# scp2 – Sterol carrier protein 2 in Xenopus tropicalis

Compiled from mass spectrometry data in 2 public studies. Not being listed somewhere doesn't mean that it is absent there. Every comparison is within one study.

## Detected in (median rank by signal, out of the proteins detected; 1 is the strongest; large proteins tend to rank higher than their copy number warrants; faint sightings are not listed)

• embryo [#1100 of 1900 (1 study)]
• toe tip [#1400 of 2300 (1 study)]
• back skin [#1400 of 2100 (1 study)]